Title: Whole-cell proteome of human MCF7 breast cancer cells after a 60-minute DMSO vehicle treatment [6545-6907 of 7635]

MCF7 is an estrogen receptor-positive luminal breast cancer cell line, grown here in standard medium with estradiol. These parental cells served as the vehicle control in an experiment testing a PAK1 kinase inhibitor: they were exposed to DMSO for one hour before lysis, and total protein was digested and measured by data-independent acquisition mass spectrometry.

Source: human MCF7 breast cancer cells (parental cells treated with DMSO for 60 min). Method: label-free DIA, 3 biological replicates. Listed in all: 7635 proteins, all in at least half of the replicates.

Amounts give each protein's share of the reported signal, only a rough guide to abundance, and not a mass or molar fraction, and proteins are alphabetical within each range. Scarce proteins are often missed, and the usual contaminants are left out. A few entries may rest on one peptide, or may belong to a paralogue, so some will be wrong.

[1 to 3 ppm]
- (Lyso)-N-acylphosphatidylethanolamine lipase (ABHD4)
- BRCA1-A complex subunit Abraxas 1 (ABRAXAS1)
- Probable inactive tRNA-specific adenosine deaminase-like protein 3 (ADAT3)
- Adhesion G-protein coupled receptor G6 (ADGRG6)
- Adhesion G protein-coupled receptor L2 (ADGRL2)
- Activity-dependent neuroprotector homeobox protein 2 (ADNP2)
- Actin filament-associated protein 1 (AFAP1)
- Arf-GAP with GTPase, ANK repeat and PH domain-containing protein 2 (AGAP2)
- 5-aminolevulinate synthase, non-specific, mitochondrial (ALAS1)
- Alpha-methylacyl-CoA racemase (AMACR)
- AMMECR1-like protein (AMMECR1L)
- Ankyrin repeat domain-containing protein 34A (ANKRD34A)
- Anoctamin-6 (ANO6)
- DNA dC->dU-editing enzyme APOBEC-3B (APOBEC3B)
- Cotranscriptional regulator ARB2A (ARB2A)
- ADP-ribosylation factor 3 (ARF3)
- Rho GTPase-activating protein 21 (ARHGAP21)
- Rho guanine nucleotide exchange factor 18 (ARHGEF18)
- Arylsulfatase B (ARSB)
- Astrotactin-2 (ASTN2)
- Cysteine protease ATG4C (ATG4C)
- Serine-protein kinase ATM (ATM)
- Plasma membrane calcium-transporting ATPase 2 (ATP2B2)
- Ataxin-1-like (ATXN1L)
- Ataxin-7 (ATXN7)
- Cell death regulator Aven (AVEN)
- Ubiquitin carboxyl-terminal hydrolase BAP1 (BAP1)
- RNA 5'-monophosphate methyltransferase (BCDIN3D)
- Biogenesis of lysosome-related organelles complex 1 subunit 5 (BLOC1S5)
- Bridge-like lipid transfer protein family member 3B (BLTP3B)
- Bcl-2-related ovarian killer protein (BOK)
- Protein C10 (C12orf57)
- Uncharacterized protein C15orf39 (C15orf39)
- Uncharacterized protein C1orf226 (C1orf226)
- Guanine nucleotide exchange factor C9orf72 (C9orf72)
- Calcineurin-binding protein cabin-1 (CABIN1)
- Splicing factor Cactin (CACTIN)
- Calcium-dependent secretion activator 2 (CADPS2)
- Calcium/calmodulin-dependent protein kinase type 1D (CAMK1D)
- Cytosolic arginine sensor for mTORC1 subunit 2 (CASTOR2)
- E3 ubiquitin-protein ligase CBL-B (CBLB)
- Chromobox protein homolog 2 (CBX2)
- Chromobox protein homolog 6 (CBX6)
- Protein Daple (CCDC88C)
- Cyclin-D1-binding protein 1 (CCNDBP1)
- Cyclin-L2 (CCNL2)
- Centriolar coiled-coil protein of 110 kDa (CCP110)
- CD320 antigen (CD320)
- CDC42 small effector protein 2 (CDC42SE2)
- Cadherin-3 (CDH3)
- Cyclin-dependent kinase 2-associated protein 1 (CDK2AP1/CDK2AP2)
- CDK5 regulatory subunit-associated protein 2 (CDK5RAP2)
- DNA replication factor Cdt1 (CDT1)
- Centromere protein L (CENPL)
- Centromere protein P (CENPP)
- Centrosomal protein of 170 kDa (CEP170)
- Centrosomal protein of 55 kDa (CEP55)
- Cilia- and flagella-associated protein 410 (CFAP410)
- Coiled-coil-helix-coiled-coil-helix domain-containing protein 7 (CHCHD7)
- Rab proteins geranylgeranyltransferase component A 2 (CHML)
- CLK4-associating serine/arginine rich protein (CLASRP)
- Dual specificity protein kinase CLK2 (CLK2)
- Dual specificity protein kinase CLK4 (CLK4)
- CKLF-like MARVEL transmembrane domain-containing protein 4 (CMTM4)
- CKLF-like MARVEL transmembrane domain-containing protein 8 (CMTM8)
- Nuclear envelope phosphatase-regulatory subunit 1 (CNEP1R1)
- Metal transporter CNNM1 (CNNM1)
- Protein canopy homolog 4 (CNPY4)
- Contactin-1 (CNTN1)
- Cytochrome c oxidase assembly factor 4 homolog, mitochondrial (COA4)
- Cordon-bleu protein-like 1 (COBLL1)
- Collagen alpha-4(IV) chain (COL4A4)
- Cytochrome c oxidase assembly protein COX14 (COX14)
- Cytoplasmic polyadenylation element-binding protein 4 (CPEB4)
- Catenin delta-2 (CTNND2)
- Cathepsin Z (CTSZ)
- CXXC-type zinc finger protein 5 (CXXC5)
- Transmembrane reductase CYB561D2 (CYB561D2)
- Cytochrome P450 4F11 (CYP4F11)
- DDB1- and CUL4-associated factor 15 (DCAF15)
- 5' exonuclease Apollo (DCLRE1B)
- DENN domain-containing protein 4B (DENND4B)
- Protein diaphanous homolog 3 (DIAPH3)
- Dystrophia myotonica WD repeat-containing protein (DMWD)
- Protein kintoun (DNAAF2)
- Dedicator of cytokinesis protein 1 (DOCK1)
- Protein DOP1A (DOP1A)
- Protein C-mannosyl-transferase DPY19L3 (DPY19L3)
- Probable E3 ubiquitin-protein ligase DTX3 (DTX3)
- ER degradation-enhancing alpha-mannosidase-like protein 1 (EDEM1)
- Protein-lysine N-methyltransferase EEF2KMT (EEF2KMT)
- Early estrogen-induced gene 1 protein (EEIG1)
- EF-hand calcium-binding domain-containing protein 6 (EFCAB6)
- EH domain-binding protein 1-like protein 1 (EHBP1L1)
- Eukaryotic translation initiation factor 4E-binding protein 1 (EIF4EBP1)
- ETS-related transcription factor Elf-3 (ELF3)
- Echinoderm microtubule-associated protein-like 1 (EML1)
- Ectonucleotide pyrophosphatase/phosphodiesterase family member 1 (ENPP1)
- Ectonucleotide pyrophosphatase/phosphodiesterase family member 5 (ENPP5)
- EGF domain-specific O-linked N-acetylglucosamine transferase (EOGT)
- Electron transfer flavoprotein regulatory factor 1 (ETFRF1)
- Coagulation factor IX (F9)
- Fanconi anemia core complex-associated protein 100 (FAAP100)
- Serine protease FAM111A (FAM111A)
- Protein FAM210B, mitochondrial (FAM210B)
- Probable fibrosin-1 (FBRS)
- F-box only protein 42 (FBXO42)
- F-BAR and double SH3 domains protein 1 (FCHSD1)
- Ferry endosomal RAB5 effector complex subunit 3 (FERRY3)
- Polyphosphoinositide phosphatase (FIG4)
- Forkhead box protein O3 (FOXO3)
- FUN14 domain-containing protein 1 (FUNDC1)
- N-acetylglucosamine-1-phosphotransferase subunits alpha/beta (GNPTAB)
- G patch domain-containing protein 11 (GPATCH11)
- GPN-loop GTPase 2 (GPN2)
- G-protein coupled receptor-associated sorting protein 2 (GPRASP2)
- G protein-regulated inducer of neurite outgrowth 1 (GPRIN1)
- G-protein-signaling modulator 1 (GPSM1)
- Grainyhead-like protein 1 homolog (GRHL1)
- General transcription factor II-I repeat domain-containing protein 1 (GTF2IRD1)
- HAUS augmin-like complex subunit 3 (HAUS3)
- Probable E3 ubiquitin-protein ligase HECTD4 (HECTD4)
- E3 ubiquitin-protein ligase HECW2 (HECW2)
- HLA class I histocompatibility antigen, B alpha chain (HLA-B)
- HLA class I histocompatibility antigen, alpha chain E (HLA-E)
- Hyccin 2 (HYCC2)
- Intercellular adhesion molecule 1 (ICAM1)
- Little elongation complex subunit 1 (ICE1)
- DNA-binding protein inhibitor ID-1 (ID1)
- Intraflagellar transport protein 70A (IFT70A/IFT70B)
- Inhibitor of growth protein 1 (ING1)
- Ras GTPase-activating-like protein IQGAP2 (IQGAP2)
- Interleukin-1 receptor-associated kinase 4 (IRAK4)
- Inositol-trisphosphate 3-kinase C (ITPKC)
- Probable JmjC domain-containing histone demethylation protein 2C (JMJD1C)
- KAT8 regulatory NSL complex subunit 1 (KANSL1)
- KAT8 regulatory NSL complex subunit 3 (KANSL3)
- Histone acetyltransferase KAT6A (KAT6A)
- BTB/POZ domain-containing adapter for CUL3-mediated RhoA degradation protein 3 (KCTD10)
- Lysine-specific demethylase 3A (KDM3A)
- Lysine-specific demethylase 5A (KDM5A)
- Putative monooxygenase p33MONOX (KIAA1191)
- Uncharacterized protein KIAA1671 (KIAA1671)
- Kinesin-like protein KIF13A (KIF13A)
- Kinesin-like protein KIF1A (KIF1A)
- Kinesin heavy chain isoform 5C (KIF5C)
- Kinesin light chain 3 (KLC3)
- Kelch-like protein 12 (KLHL12)
- Outer kinetochore KNL1 complex subunit KNL1 (KNL1)
- Krev interaction trapped protein 1 (KRIT1)
- Ragulator complex protein LAMTOR5 (LAMTOR5)
- Plastin-2 (LCP1)
- LIM domain-containing protein 2 (LIMD2)
- Protein lin-54 homolog (LIN54)
- Putative uncharacterized protein encoded by LINC02877 (LINC02877)
- LIM domain only protein 7 (LMO7)
- Lysophosphatidic acid receptor 2 (LPAR2)
- Mitogen-activated protein kinase kinase kinase 3 (MAP3K3)
- E3 ubiquitin-protein ligase MARCHF6 (MARCHF6)
- Myoglobin (MB)
- Membrane-bound glycerophospholipid O-acyltransferase 2 (MBOAT2)
- Calcium uniporter regulatory subunit MCUb, mitochondrial (MCUB)
- Mediator of RNA polymerase II transcription subunit 22 (MED22)
- Probable methyltransferase-like protein 25 (METTL25)
- Microfibril-associated glycoprotein 3 (MFAP3)
- Major facilitator superfamily domain-containing protein 3 (MFSD3)
- Major facilitator superfamily domain-containing protein 8 (MFSD8)
- Migration and invasion enhancer 1 (MIEN1)
- Mitoguardin 2 (MIGA2)
- E3 ubiquitin-protein ligase makorin-1 (MKRN1)
- Methylmalonic aciduria type A protein, mitochondrial (MMAA)
- Protein MMS22-like (MMS22L)
- Vacuolar fusion protein MON1 homolog A (MON1A)
- M-phase-specific PLK1-interacting protein (MPLKIP)
- rRNA methyltransferase 2, mitochondrial (MRM2)
- Male-specific lethal 1 homolog (MSL1)
- Mitochondrial amidoxime-reducing component 1 (MTARC1)
- Mdm2-binding protein (MTBP)
- Next to BRCA1 gene 1 protein (NBR1)
- Nuclear receptor coactivator 4 (NCOA4)
- Nuclear envelope integral membrane protein 1 (NEMP1)
- Sialidase-3 (NEU3)
- Nuclear factor of activated T-cells, cytoplasmic 2 (NFATC2)
- Transcriptional repressor NF-X1 (NFX1)
- Magnesium transporter NIPA1 (NIPA1)
- Nucleolar protein 12 (NOL12)
- Neurogranin (NRGN)
- Oxysterol-binding protein 2 (OSBP2)
- Transcription factor Ovo-like 2 (OVOL2)
- P2Y purinoceptor 2 (P2RY2)
- Proton-activated chloride channel (PACC1)
- Protein kinase C and casein kinase substrate in neurons protein 1 (PACSIN1)
- Paralemmin-3 (PALM3)
- Pantothenate kinase 1 (PANK1)
- Protein mono-ADP-ribosyltransferase PARP16 (PARP16)
- Protocadherin gamma-C3 (PCDHGC3)
- Pericentrin (PCNT)
- Inactive tyrosine-protein kinase PEAK1 (PEAK1)
- Protein PET100 homolog, mitochondrial (PET100)
- Peroxisomal biogenesis factor 19 (PEX19)
- PHD finger protein 1 (PHF1)
- E3 SUMO-protein ligase PIAS1 (PIAS1)
- E3 SUMO-protein ligase PIAS3 (PIAS3)
- GPI alpha-1,4-mannosyltransferase I, stabilizing subunit (PIGX)
- 1-phosphatidylinositol 3-phosphate 5-kinase (PIKFYVE)
- cAMP-dependent protein kinase inhibitor beta (PKIB)
- Phospholipase B-like 1 (PLBD1)
- Pleckstrin homology domain-containing family A member 7 (PLEKHA7)
- Phospholipid phosphatase 2 (PLPP2)
- Plexin-A3 (PLXNA3)
- Arginine/serine-rich protein PNISR (PNISR)
- Patatin-like phospholipase domain-containing protein 4 (PNPLA4)
- DNA polymerase iota (POLI)
- DNA polymerase lambda (POLL)
- DNA-directed RNA polymerase II subunit RPB4 (POLR2D)
- Protein O-linked-mannose beta-1,4-N-acetylglucosaminyltransferase 2 (POMGNT2)
- Protein phosphatase 1 regulatory subunit 12B (PPP1R12B)
- Protein phosphatase 1 regulatory subunit 15B (PPP1R15B)
- Phostensin (PPP1R18)
- Serine/threonine-protein phosphatase 2A 56 kDa regulatory subunit beta isoform (PPP2R5B)
- Protein kinase C alpha type (PRKCA)
- Proline and serine-rich protein 2 (PROSER2)
- Proline-rich protein 15-like protein (PRR15L)
- Presenilin-1 (PSEN1)
- Pentatricopeptide repeat-containing protein 2, mitochondrial (PTCD2)
- Tyrosine-protein phosphatase non-receptor type 13 (PTPN13)
- Receptor-type tyrosine-protein phosphatase S (PTPRS)
- Securin (PTTG1/PTTG2)
- tRNA pseudouridine synthase Pus10 (PUS10)
- R3H domain-containing protein 4 (R3HDM4)
- Ras-related protein Rab-20 (RAB20)
- Rab GTPase-binding effector protein 2 (RABEP2)
- RAD51-associated protein 1 (RAD51AP1)
- DNA repair protein RAD51 homolog 2 (RAD51B)
- Ral GTPase-activating protein subunit alpha-2 (RALGAPA2)
- Rap guanine nucleotide exchange factor 1 (RAPGEF1)
- Ras GTPase-activating protein nGAP (RASAL2)
- Ras association domain-containing protein 8 (RASSF8)
- RNA-binding protein 38 (RBM38)
- RNA-binding protein 6 (RBM6)
- Zinc finger protein Rlf (RLF)
- E3 ubiquitin-protein ligase RLIM (RLIM)
- Regulator of microtubule dynamics protein 2 (RMDN2)
- Putative RNA polymerase II subunit B1 CTD phosphatase RPAP2 (RPAP2)
- Ras-responsive element-binding protein 1 (RREB1)
- RWD domain-containing protein 2B (RWDD2B)
- Sterile alpha motif domain-containing protein 9 (SAMD9)
- SEC14-like protein 2 (SEC14L2)
- Selenocysteine insertion sequence-binding protein 2-like (SECISBP2L)
- Sentrin-specific protease 6 (SENP6)
- Histone-lysine N-methyltransferase SETD2 (SETD2)
- Sideroflexin-5 (SFXN5)
- N-sulphoglucosamine sulphohydrolase (SGSH)
- SH2 domain-containing protein 4A (SH2D4A)
- SH3 domain-binding protein 5-like (SH3BP5L)
- SH3 and multiple ankyrin repeat domains protein 2 (SHANK2)
- Protein Shroom3 (SHROOM3)
- SID1 transmembrane family member 2 (SIDT2)
- Signal-induced proliferation-associated 1-like protein 2 (SIPA1L2)
- Signal-induced proliferation-associated 1-like protein 3 (SIPA1L3)
- Homeobox protein SIX4 (SIX4)
- Spindle and kinetochore-associated protein 2 (SKA2)
- Monocarboxylate transporter 7 (SLC16A6)
- Solute carrier family 25 member 33 (SLC25A33)
- Sodium-coupled monocarboxylate transporter 1 (SLC5A8)
- Solute carrier family 66 member 3 (SLC66A3)
- Sodium- and chloride-dependent glycine transporter 1 (SLC6A9)
- Probable RNA polymerase II nuclear localization protein SLC7A6OS (SLC7A6OS)
- Small integral membrane protein 12 (SMIM12)
- Small integral membrane protein 7 (SMIM7)
- snRNA-activating protein complex subunit 3 (SNAPC3)
- U11/U12 small nuclear ribonucleoprotein 35 kDa protein (SNRNP35)
- Sorting nexin-14 (SNX14)
- Sorting nexin-19 (SNX19)
- Sorting nexin-21 (SNX21)
- Spermatogenesis-associated protein 33 (SPATA33)
- Protein Spindly (SPDL1)
- Signal peptide peptidase-like 2B (SPPL2B)
- Serine/arginine-rich splicing factor 8 (SRSF8)
- Microtubule nucleation factor SSNA1 (SSNA1)
- CMP-N-acetylneuraminate-beta-galactosamide-alpha-2,3-sialyltransferase 1 (ST3GAL1)
- CMP-N-acetylneuraminate-beta-galactosamide-alpha-2,3-sialyltransferase 4 (ST3GAL4)
- Syntaxin-10 (STX10)
- Sulfotransferase 1A1 (SULT1A1)
- Transcription initiation protein SPT3 homolog (SUPT3H)
- Small VCP/p97-interacting protein (SVIP)
- Synergin gamma (SYNRG)
- TGF-beta-activated kinase 1 and MAP3K7-binding protein 2 (TAB2)
- Transcriptional adapter 3 (TADA3)
- TATA box-binding protein-associated factor RNA polymerase I subunit B (TAF1B)
- TATA box-binding protein-associated factor RNA polymerase I subunit C (TAF1C)
- Transgelin-3 (TAGLN3)
- Transport and Golgi organization protein 6 homolog (TANGO6)
- Transmembrane anterior posterior transformation protein 1 homolog (TAPT1)
- TBC1 domain family member 16 (TBC1D16)
- TBC1 domain family member 20 (TBC1D20)
- TBC1 domain family member 22B (TBC1D22B)
- F-box-like/WD repeat-containing protein TBL1X (TBL1X)
- Transcriptional enhancer factor TEF-3 (TEAD4)
- TCF3 fusion partner (TFPT)
- Protein-glutamine gamma-glutamyltransferase 2 (TGM2)
- Thrombospondin-4 (THBS4)
- TLE family member 5 (TLE5)
- Serine/threonine-protein kinase tousled-like 1 (TLK1)
- Transmembrane 7 superfamily member 3 (TM7SF3)
- Transmembrane protein 18 (TMEM18)
- Transmembrane protein 181 (TMEM181)
- Transmembrane protein 254 (TMEM254)
- Protein O-mannosyl-transferase TMEM260 (TMEM260)
- Transmembrane protein 267 (TMEM267)
- TATA element modulatory factor (TMF1)
- Tumor necrosis factor receptor superfamily member 1A (TNFRSF1A)
- Two pore channel protein 1 (TPCN1)
- TNF receptor-associated factor 5 (TRAF5)
- Trafficking protein particle complex subunit 14 (TRAPPC14)
- Transient receptor potential cation channel subfamily M member 7 (TRPM7)
- Hamartin (TSC1)
- Testis-specific Y-encoded-like protein 2 (TSPYL2)
- U5 small nuclear ribonucleoprotein TSSC4 (TSSC4)
- Tetratricopeptide repeat protein 17 (TTC17)
- S-adenosyl-L-methionine-dependent tRNA 4-demethylwyosine synthase TYW1 (TYW1)
- Ubiquitin-ribosomal protein eL40 fusion protein (UBA52)
- Ubiquitin-conjugating enzyme E2 J2 (UBE2J2)
- Ubiquitin-conjugating enzyme E2 W (UBE2W)
- Ubiquitin-protein ligase E3B (UBE3B)
- 2-hydroxyacylsphingosine 1-beta-galactosyltransferase (UGT8)
- Protein unc-13 homolog B (UNC13B)
- Ubiquinol-cytochrome c reductase complex assembly factor 4 (UQCC4)
- Cytochrome b-c1 complex subunit 10 (UQCR11)
- Upstream stimulatory factor 1 (USF1)
- Upstream stimulatory factor 2 (USF2)
- Ubl carboxyl-terminal hydrolase 18 (USP18)
- Ubiquitin carboxyl-terminal hydrolase 33 (USP33)
- Ubiquitin carboxyl-terminal hydrolase 37 (USP37)
- WASH complex subunit 2C (WASHC2C)
- Protein wntless homolog (WLS)
- Protein KIBRA (WWC1)
- Zinc finger and BTB domain-containing protein 2 (ZBTB2)
- Zinc finger CCHC domain-containing protein 10 (ZCCHC10)
- Zinc finger CCHC domain-containing protein 17 (ZCCHC17)
- Palmitoyltransferase ZDHHC12 (ZDHHC12)
- Palmitoyltransferase ZDHHC17 (ZDHHC17)
- Palmitoyltransferase ZDHHC3 (ZDHHC3)
- Zinc finger protein 1 homolog (ZFP1)
- Zinc finger protein 62 homolog (ZFP62)
- Zinc finger FYVE domain-containing protein 26 (ZFYVE26)
- Protrudin (ZFYVE27)
- Zinc fingers and homeoboxes protein 3 (ZHX3)
- Zinc finger protein with KRAB and SCAN domains 1 (ZKSCAN1)
- Zinc finger protein 131 (ZNF131)
- Zinc finger protein 219 (ZNF219)
- Zinc finger protein 22 (ZNF22)
- Zinc finger protein 277 (ZNF277)
- Zinc finger protein 385B (ZNF385B)
- E3 SUMO-protein ligase ZNF451 (ZNF451)
- Zinc finger protein 503 (ZNF503/ZNF703)
- Zinc finger protein 516 (ZNF516)
- Zinc finger protein 595 (ZNF595)
- Zinc finger protein 654 (ZNF654)
- Zinc finger protein 830 (ZNF830)
- Zinc finger protein 845 (ZNF845)
- E3 ubiquitin-protein ligase ZNRF1 (ZNRF1)
- Zinc finger and SCAN domain-containing protein 18 (ZSCAN18)